== Slc22a12, Solute carrier family 22 member 12 in Rattus norvegicus [Q3ZAV1] ==

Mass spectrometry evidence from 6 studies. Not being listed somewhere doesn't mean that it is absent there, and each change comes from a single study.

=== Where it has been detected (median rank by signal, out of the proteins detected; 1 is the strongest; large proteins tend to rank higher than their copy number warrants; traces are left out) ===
urine	no. 200 of 1900 (1 study)
kidney tubules	no. 1300 of 5900 (1 study)
kidney	no. 1500 of 5100 (5 studies, 1400 to 2000)
glomerulus	no. 2700 of 6200 (1 study)

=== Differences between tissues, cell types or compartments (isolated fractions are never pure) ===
tubules vs glomeruli, after ex vivo perifusion [Rattus norvegicus]: 4.8× higher (n=3)
lung vs kidney [Rattus norvegicus]: quantified only in kidney (n=4)